== ADD3 (Class II aldolase/adducin N-terminal domain-containing protein) in Felis catus ==

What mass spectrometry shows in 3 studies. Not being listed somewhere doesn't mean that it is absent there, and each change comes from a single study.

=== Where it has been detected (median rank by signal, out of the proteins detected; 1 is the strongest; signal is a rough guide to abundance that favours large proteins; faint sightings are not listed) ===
* renal cortex | no. 380 of 2600 (1 study)
* connective tissue | no. 410 of 1800 (1 study)
* brain | no. 380 of 1300 (1 study)
* renal medulla | no. 710 of 2400 (1 study)